# Protein content of mature Bacillus subtilis PY79 spores (1 to 291 of 1751)

Mature spores of Bacillus subtilis PY79 were purified after sporulation was induced by starvation, and their proteins were digested and identified. The sample combines spores from wild-type cells and from an mdfA (yjbA) deletion strain. mdfA is needed for metabolic differentiation, the process in which central metabolic enzymes are depleted from the developing forespore so that it relies on the mother cell for building blocks.

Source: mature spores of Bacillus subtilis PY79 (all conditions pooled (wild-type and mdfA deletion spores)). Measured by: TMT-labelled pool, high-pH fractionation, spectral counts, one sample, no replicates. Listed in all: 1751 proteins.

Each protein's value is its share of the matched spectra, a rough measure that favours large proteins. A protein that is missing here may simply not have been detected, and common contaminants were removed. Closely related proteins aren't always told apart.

| gene name | name | abundance (%) |
| --- | --- | --- |
| tuf | Elongation factor Tu | 1.1 |
| cotE | Outer spore coat protein CotE | 1 |
| groL | Chaperonin GroEL | 0.9 |
| rpoC | DNA-directed RNA polymerase subunit beta | 0.78 |
| rpoB | DNA-directed RNA polymerase subunit beta | 0.77 |
| fusA | Elongation factor G | 0.73 |
| J5227_06170 | Spore coat protein | 0.65 |
| eno | Enolase | 0.6 |
| dnaK | Chaperone protein DnaK | 0.59 |
| clpC | ATP-dependent Clp protease ATP-binding subunit ClpC / Negative regulator of tic competence clcC/mecB | 0.58 |
| P84585 | Small, acid-soluble spore protein gamma-type | 0.55 |
| pnp | Polyribonucleotide nucleotidyltransferase | 0.54 |
| J5227_03560 | malate dehydrogenase (oxaloacetate-decarboxylating) | 0.51 |
| pdhC | Pyruvate dehydrogenase complex dihydrolipoyllysine-residue acetyltransferase | 0.51 |
| cshA | DEAD-box ATP-dependent RNA helicase CshA | 0.49 |
| rnr | Ribonuclease R | 0.48 |
| pdhA | Pyruvate dehydrogenase E1 component subunit alpha | 0.47 |
| katX | Catalase | 0.47 |
| SC09_Contig25orf00391 | Laccase | 0.45 |
| rpsA | Small ribosomal subunit protein bS1 homolog | 0.45 |
| tsf | Elongation factor Ts | 0.44 |
| M9TFE3 | glucose 1-dehydrogenase | 0.44 |
| pyc | Pyruvate carboxylase | 0.44 |
| tkt | Transketolase | 0.42 |
| pyk | Pyruvate kinase | 0.4 |
| pgk | Phosphoglycerate kinase | 0.4 |
| gap | Glyceraldehyde-3-phosphate dehydrogenase | 0.4 |
| cspD | Cold-shock protein CspD | 0.39 |
| guaB | Inosine-5'-monophosphate dehydrogenase | 0.39 |
| sspB | Beta type acid-soluble spore protein SspB | 0.38 |
| pdhB | Pyruvate dehydrogenase complex E1 component subunit beta | 0.38 |
| cotJC | Inner spore coat protein | 0.38 |
| B4122_3655 | Spore cortex-lytic enzyme N-acetylglucosaminidase SleL | 0.37 |
| tig | Trigger factor | 0.37 |
| B4122_2230 | serine-type D-Ala-D-Ala carboxypeptidase | 0.36 |
| sspE | Small, acid-soluble spore protein gamma-type | 0.36 |
| spoVT | Stage V sporulation protein T | 0.36 |
| atpD | ATP synthase subunit beta | 0.35 |
| rpoA | DNA-directed RNA polymerase subunit alpha | 0.35 |
| J5227_11860 | Iron-containing alcohol dehydrogenase | 0.35 |
| pepA | Probable cytosol aminopeptidase | 0.34 |
| azoRB | FMN dependent NADH:quinone oxidoreductase | 0.34 |
| infB | Translation initiation factor IF-2 | 0.32 |
| SC09_Contig17orf00801 | Spore coat protein | 0.32 |
| rplC | Large ribosomal subunit protein uL3 | 0.31 |
| fbaA | Class II fructose-bisphosphate aldolase | 0.3 |
| ftsH | ATP-dependent zinc metalloprotease FtsH | 0.29 |
| gndA | 6-phosphogluconate dehydrogenase, decarboxylating | 0.29 |
| ptsP | Phosphoenolpyruvate-protein phosphotransferase | 0.29 |
| sufC | Fe-S cluster assembly ATPase SufC | 0.29 |
| rpsC | Small ribosomal subunit protein uS3 | 0.28 |
| pruA | 1-pyrroline-5-carboxylate dehydrogenase | 0.28 |
| secA | Protein translocase subunit SecA | 0.28 |
| gerQ | Spore coat protein GerQ | 0.28 |
| rplA | Large ribosomal subunit protein uL1 | 0.28 |
| sodA | Superoxide dismutase | 0.27 |
| SC09_Contig25orf00641 | Outer membrane lipoprotein carrier protein LolA | 0.27 |
| J5227_13745 | Spore coat protein CotH | 0.27 |
| B4122_1969 | Spore coat protein S | 0.27 |
| icd | Isocitrate dehydrogenase | 0.26 |
| tcaB | P-type Ca(2+) transporter | 0.26 |
| K7N839 | Bifunctional cytochrome P450/NADPH--P450 reductase | 0.26 |
| rnjA | Ribonuclease J | 0.26 |
| B4122_0691 | Oligopeptidase F | 0.26 |
| pdxS | Pyridoxal 5'-phosphate synthase subunit PdxS | 0.25 |
| metG | Methionine--tRNA ligase | 0.25 |
| spoIVA | Stage IV sporulation protein A | 0.25 |
| maeB | NADP-dependent malic enzyme | 0.25 |
| aspS | Aspartate--tRNA(Asp/Asn) ligase | 0.25 |
| lon | Lon protease | 0.25 |
| B4122_4876 | Phosphate acetyltransferase | 0.24 |
| cspB | Cold shock protein | 0.24 |
| rplE | Large ribosomal subunit protein uL5 | 0.24 |
| B4122_1531 | Catalase | 0.24 |
| rpsB | Small ribosomal subunit protein uS2 | 0.24 |
| ypeB | Germination protein YpeB | 0.24 |
| ackA | Acetate kinase | 0.24 |
| guaA | GMP synthase [glutamine-hydrolyzing] | 0.23 |
| pgi | Glucose-6-phosphate isomerase | 0.23 |
| ileS | Isoleucine--tRNA ligase | 0.23 |
| J5227_12225 | NAD(P)/FAD-dependent oxidoreductase | 0.23 |
| rplB | Large ribosomal subunit protein uL2 | 0.22 |
| clpX | ATP-dependent Clp protease ATP-binding subunit ClpX | 0.22 |
| valS | Valine--tRNA ligase | 0.22 |
| B4122_0082 | Uncharacterized protein ynzH | 0.22 |
| gatA | Glutamyl-tRNA(Gln) amidotransferase subunit A | 0.22 |
| sufB | Fe-S cluster assembly protein SufB | 0.22 |
| SC09_contig4orf01143 | L-glutamate gamma-semialdehyde dehydrogenase | 0.22 |
| sucC | Succinate--CoA ligase | 0.22 |
| B4122_0991 | Long-chain-fatty-acid--CoA ligase | 0.21 |
| B4122_4308 | AMP-dependent synthetase and ligase | 0.21 |
| rocF | Arginase | 0.21 |
| B4122_2631 | Peptidase M16 family | 0.21 |
| leuS | Leucine--tRNA ligase | 0.2 |
| frvX | Endo-1,4-beta-glucanase | 0.2 |
| katA | Catalase | 0.2 |
| tpiA | Triose-phosphate isomerase | 0.2 |
| J5227_22670 | Glycoside hydrolase family 18 protein | 0.2 |
| zwf | Glucose-6-phosphate 1-dehydrogenase | 0.2 |
| dhaS | Aldehyde dehydrogenase | 0.2 |
| B4122_1288 | NADH dehydrogenase | 0.2 |
| atpA | ATP synthase subunit alpha | 0.2 |
| trxA | Thioredoxin | 0.2 |
| ytcI | Acyl--CoA ligase | 0.2 |
| ahpC | Alkyl hydroperoxide reductase C | 0.2 |
| pyrG | CTP synthase | 0.19 |
| yqjE | M20/M25/M40 family metallo-hydrolase | 0.19 |
| J5227_05555 | FAD-dependent oxidoreductase | 0.19 |
| polA | DNA polymerase I | 0.19 |
| glpD | Glycerol-3-phosphate dehydrogenase | 0.18 |
| rplD | Large ribosomal subunit protein uL4 | 0.18 |
| purA | Adenylosuccinate synthetase | 0.18 |
| argS | Arginine--tRNA ligase | 0.18 |
| fsa | Probable transaldolase | 0.18 |
| clpP | ATP-dependent Clp protease proteolytic subunit | 0.18 |
| adhB | Zinc-dependent alcohol dehydrogenase | 0.18 |
| gpmI | 2,3-bisphosphoglycerate-independent phosphoglycerate mutase | 0.18 |
| thrS | Threonine--tRNA ligase | 0.18 |
| odhA | 2-oxoglutarate dehydrogenase E1 component | 0.18 |
| B4122_2223 | Stage V sporulation protein AD (SpoVAD) | 0.18 |
| glnA | Glutamine synthetase | 0.18 |
| purB | Adenylosuccinate lyase | 0.18 |
| odhB | Dihydrolipoyllysine-residue succinyltransferase component of 2-oxoglutarate dehydrogenase complex | 0.17 |
| tcyA | Cystine ABC transporter substrate-binding lipoprotein TcyA | 0.17 |
| asnS | Asparagine--tRNA ligase | 0.17 |
| B4122_1731 | Protein teg | 0.17 |
| mfd | Transcription-repair-coupling factor | 0.17 |
| rpsD | Small ribosomal subunit protein uS4 | 0.17 |
| B4122_0548 | Oxidoreductase short chain dehydrogenase/reductase family | 0.17 |
| rplK | Large ribosomal subunit protein uL11 | 0.17 |
| gyrA | DNA gyrase subunit A | 0.17 |
| sleB | Spore cortex-lytic enzyme | 0.17 |
| B4122_3477 | Lipoprotein | 0.17 |
| gatB | Aspartyl/glutamyl-tRNA(Asn/Gln) amidotransferase subunit B | 0.17 |
| lysS | Lysine--tRNA ligase | 0.17 |
| phoH | PhoH-like protein | 0.17 |
| glyS | Glycine--tRNA ligase beta subunit | 0.17 |
| hom | Homoserine dehydrogenase | 0.17 |
| B4122_0602 | Non-heme chloroperoxidase | 0.16 |
| J5227_08650 | D-3-phosphoglycerate dehydrogenase | 0.16 |
| cotJA | Inner spore coat protein | 0.16 |
| B4122_3629 | Sporulation protein YTFJ | 0.16 |
| fabF | 3-oxoacyl-[acyl-carrier-protein] synthase 2 | 0.16 |
| fumC | Fumarate hydratase class II | 0.16 |
| B4122_3637 | Small acid-soluble spore protein alpha/beta family SASP1 | 0.16 |
| pheT | Phenylalanine--tRNA ligase beta subunit | 0.16 |
| alaS | Alanine--tRNA ligase | 0.16 |
| ymfF | Pitrilysin family protein | 0.16 |
| nusA | Transcription termination/antitermination protein NusA | 0.16 |
| typA | Translational GTPase TypA | 0.16 |
| B4122_2196 | serine-type D-Ala-D-Ala carboxypeptidase | 0.16 |
| obg | GTPase Obg | 0.16 |
| sdhA | succinate dehydrogenase | 0.16 |
| B4122_3190 | Iron-sulfur cluster assembly protein SufD | 0.16 |
| rpsE | Small ribosomal subunit protein uS5 | 0.15 |
| deoB | Phosphopentomutase | 0.15 |
| metE | 5-methyltetrahydropteroyltriglutamate--homocysteine methyltransferase | 0.15 |
| rplU | Large ribosomal subunit protein bL21 | 0.15 |
| SC09_Contig19orf00130 | Phosphoglucomutase | 0.15 |
| phoA | Alkaline phosphatase PhoA | 0.15 |
| opuAA | Quaternary amine transport ATP-binding protein | 0.15 |
| uvrA | UvrABC system protein A | 0.15 |
| hisS | Histidine--tRNA ligase | 0.14 |
| metK | S-adenosylmethionine synthase | 0.14 |
| metQ | Lipoprotein | 0.14 |
| A0A345M3D2 | Elongation factor Tu | 0.14 |
| ygaK | FAD-binding oxidoreductase | 0.14 |
| serS | Serine--tRNA ligase | 0.14 |
| ffh | Signal recognition particle protein | 0.14 |
| codY | Global transcriptional regulator CodY | 0.14 |
| cysS | Cysteine--tRNA ligase | 0.14 |
| alr | Alanine racemase | 0.14 |
| ligA | NAD-dependent DNA ligase LigA | 0.14 |
| gltX | Glutamate--tRNA ligase | 0.14 |
| SC09_Contig24orf00635 | Uncharacterized protein | 0.14 |
| cotG | Spore coat protein CotG | 0.13 |
| rpsM | Small ribosomal subunit protein uS13 | 0.13 |
| ilvC | Ketol-acid reductoisomerase (NADP(+)) | 0.13 |
| engA | GTPase Der | 0.13 |
| hemL | Glutamate-1-semialdehyde 2,1-aminomutase | 0.13 |
| SC09_contig4orf01336 | Aldehyde dehydrogenase | 0.13 |
| mlpA | Pitrilysin family protein | 0.13 |
| B4122_0989 | Carrier domain-containing protein | 0.13 |
| proS | Proline--tRNA ligase | 0.13 |
| glyA | Serine hydroxymethyltransferase | 0.13 |
| J5227_05585 | ABC transporter substrate-binding protein | 0.13 |
| speE | Polyamine aminopropyltransferase | 0.13 |
| floA | Flotillin-like protein FloA | 0.13 |
| gpsA | Glycerol-3-phosphate dehydrogenase | 0.13 |
| B4122_1849 | UTP--glucose-1-phosphate uridylyltransferase | 0.12 |
| rnjB | Ribonuclease J2 | 0.12 |
| accC | Biotin carboxylase | 0.12 |
| bcd | Leucine dehydrogenase | 0.12 |
| rplW | Large ribosomal subunit protein uL23 | 0.12 |
| greA | Transcription elongation factor GreA | 0.12 |
| glpK | Glycerol kinase | 0.12 |
| ppaC | Probable manganese-dependent inorganic pyrophosphatase | 0.12 |
| tyrS | Tyrosine--tRNA ligase | 0.12 |
| B4122_1758 | Thioredoxin reductase | 0.12 |
| rplP | Large ribosomal subunit protein uL16 | 0.12 |
| rpsG | Small ribosomal subunit protein uS7 | 0.12 |
| groES | Co-chaperonin GroES | 0.12 |
| rocD | Ornithine aminotransferase | 0.12 |
| tgl | Protein-glutamine gamma-glutamyltransferase | 0.12 |
| mdh | Malate dehydrogenase | 0.12 |
| rplM | Large ribosomal subunit protein uL13 | 0.12 |
| B4122_0275 | superoxide dismutase | 0.12 |
| hslU | ATP-dependent protease ATPase subunit HslU | 0.12 |
| ylbB | CBS domain protein | 0.12 |
| ptsG | PTS glucose transporter subunit IIABC | 0.12 |
| acnA | Aconitate hydratase | 0.12 |
| SC09_Contig19orf00844 | Spore photoproduct lyase | 0.12 |
| pheS | Phenylalanine--tRNA ligase alpha subunit | 0.12 |
| oxdD | Oxalate decarboxylase | 0.12 |
| rpoD | RNA polymerase sigma factor SigA | 0.11 |
| ydaG | Pyridoxamine 5'-phosphate oxidase family protein | 0.11 |
| ychF | Ribosome-binding ATPase YchF | 0.11 |
| SC09_Contig19orf01124 | 3-oxoacyl-[acyl-carrier-protein] reductase | 0.11 |
| sufS | Cysteine desulfurase | 0.11 |
| B4122_2988 | YfkD family protein | 0.11 |
| prfA | Peptide chain release factor 1 | 0.11 |
| pepT | Peptidase T | 0.11 |
| QL281_17500 | YhcN/YlaJ family sporulation lipoprotein | 0.11 |
| uvrB | UvrABC system protein B | 0.11 |
| ypwA | Carboxypeptidase | 0.11 |
| tpx | Thiol peroxidase | 0.11 |
| prs | Ribose-phosphate pyrophosphokinase | 0.11 |
| rplF | Large ribosomal subunit protein uL6 | 0.11 |
| B4122_3169 | Spore coat protein | 0.11 |
| rho | Transcription termination factor Rho | 0.11 |
| ccpA | Catabolite control protein A | 0.11 |
| rplL | Large ribosomal subunit protein bL12 | 0.11 |
| aroF | Chorismate synthase | 0.11 |
| safA | Spore coat assembly protein SafA | 0.11 |
| gyrB | DNA gyrase subunit B | 0.11 |
| B4122_4793 | Inner spore coat protein H | 0.11 |
| ykpA | ABC efflux transporter ATP-binding protein | 0.11 |
| SC09_Contig25orf00720 | Lysophospholipase | 0.11 |
| artP | Arginine ABC transporter substrate-binding protein ArtP | 0.11 |
| aspB | Aminotransferase | 0.11 |
| B4122_4932 | Quinol oxidase subunit 2 | 0.11 |
| cshB | DEAD-box ATP-dependent RNA helicase CshB | 0.11 |
| SC09_Contig19orf00056 | Oxidoreductase | 0.11 |
| rplO | Large ribosomal subunit protein uL15 | 0.11 |
| prsA | Foldase protein PrsA | 0.11 |
| fruA | Fructose-specific PTS transporter subunit EIIC | 0.11 |
| rpsL | Small ribosomal subunit protein uS12 | 0.1 |
| glmM | Phosphoglucosamine mutase | 0.1 |
| lplJ | lipoate--protein ligase | 0.1 |
| B4122_0402 | HlyD family secretion protein | 0.1 |
| rpsF | 30S ribosomal protein S6 | 0.1 |
| yumC | Ferredoxin--NADP reductase | 0.1 |
| ribH | 6,7-dimethyl-8-ribityllumazine synthase | 0.1 |
| rbsK | Ribokinase | 0.1 |
| SC09_Contig28orf00081 | Pyrimidine-nucleoside phosphorylase | 0.1 |
| asd | Aspartate-semialdehyde dehydrogenase | 0.1 |
| namA | NADPH dehydrogenase | 0.1 |
| iolS | Carbonyl reductase | 0.1 |
| J5227_10340 | RNA-binding transcriptional accessory protein | 0.1 |
| hypO | NAD(P)H-dependent oxidoreductase | 0.1 |
| B4122_2057 | Conserved virulence factor C family protein | 0.099 |
| nadK | NAD kinase | 0.099 |
| hbs | DNA-binding protein HBsu | 0.099 |
| Q27YW4 | D-alanine racemase | 0.099 |
| ftsZ | Cell division protein FtsZ | 0.099 |
| pupG | Purine nucleoside phosphorylase | 0.099 |
| deoD | Purine-nucleoside phosphorylase | 0.097 |
| rplR | Large ribosomal subunit protein uL18 | 0.097 |
| A0A0C3JJ41 | Bifunctional 3-deoxy-7-phosphoheptulonate synthase/chorismate mutase | 0.097 |
| spwB | YteA family sporulation protein | 0.097 |
| A0A063XFS5 | Enoyl-[acyl-carrier-protein] reductase | 0.097 |
| purH | Bifunctional purine biosynthesis protein PurH | 0.097 |
| folD | Bifunctional protein FolD | 0.097 |
| cotF | Spore coat protein | 0.097 |
| ykaA | DUF47 domain-containing protein | 0.095 |
| topA | DNA topoisomerase 1 | 0.095 |
| rplS | Large ribosomal subunit protein bL19 | 0.095 |
| ponA | PBP1A family penicillin-binding protein | 0.094 |
| B4122_0531 | Conserved protein YhfK | 0.094 |
| htpG | Chaperone protein HtpG | 0.094 |
| pgoN | Glyoxal/methylglyoxal reductase | 0.094 |
| atpG | ATP synthase gamma chain | 0.094 |
| mcsB | Protein-arginine kinase | 0.094 |
| SC09_Contig19orf00275 | M42 family metallopeptidase | 0.094 |
| yhcV | CBS domain-containing protein | 0.092 |
| yuzA | DUF378 domain-containing protein | 0.092 |
| accA | Acetyl-coenzyme A carboxylase carboxyl transferase subunit alpha | 0.092 |
| SC09_contig4orf00341 | Acyl-CoA dehydrogenase | 0.092 |
| rpsH | Small ribosomal subunit protein uS8 | 0.092 |
| tagF | Teichoic acid poly(Glycerol phosphate) polymerase | 0.092 |
| nadE | Ammonia-dependent NAD(+) synthetase | 0.092 |

Spore-specific proteins rank high: the outer coat morphogenetic protein CotE, small acid-soluble spore proteins (SspB, SspE and a gamma-type SASP), the cortex-lytic enzyme SleL, the coat laccase and the sporulation regulator SpoVT. They sit alongside translation factors (EF-Tu, EF-G), chaperones (GroEL, DnaK) and glycolytic and pyruvate dehydrogenase enzymes. Values are each protein's share of the spectral counts rather than absolute amounts, and spectral counts favour very large proteins such as the RNA polymerase beta subunits. The sample mixes wild-type and mdfA mutant spores.